## Homo sapiens HEL-S-1 – Epididymis secretory protein Li 1 [V9HWD6]

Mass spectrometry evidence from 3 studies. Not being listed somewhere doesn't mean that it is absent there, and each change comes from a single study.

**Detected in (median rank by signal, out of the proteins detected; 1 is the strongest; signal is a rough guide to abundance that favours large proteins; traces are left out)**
- craniopharyngioma: no. 680 of 5300 (1 study)
- T2 cells: no. 1100 of 4700 (1 study)

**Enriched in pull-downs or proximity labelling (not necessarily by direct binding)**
- TLR7 probe vs IgG control, in streptavidin pull-downs of cell-surface proximity-labelled human MEL562 melanoma cells: 8.1-fold (n=3)